**NDUFS1 (NADH-ubiquinone oxidoreductase 75 kDa subunit, mitochondrial) in Felis catus**

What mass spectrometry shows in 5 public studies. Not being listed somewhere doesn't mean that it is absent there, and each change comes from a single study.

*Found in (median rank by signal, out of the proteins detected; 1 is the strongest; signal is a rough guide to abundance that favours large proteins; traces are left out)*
- brain | rank 53 of 1300 (1 study)
- renal cortex | rank 94 of 2600 (1 study)
- renal medulla | rank 97 of 2400 (1 study)
- heart | rank 49 of 530 (1 study)
- skeletal muscle | rank 320 of 2100 (1 study)
- oocytes | rank 910 of 3200 (1 study)
- connective tissue | rank 1100 of 1800 (1 study)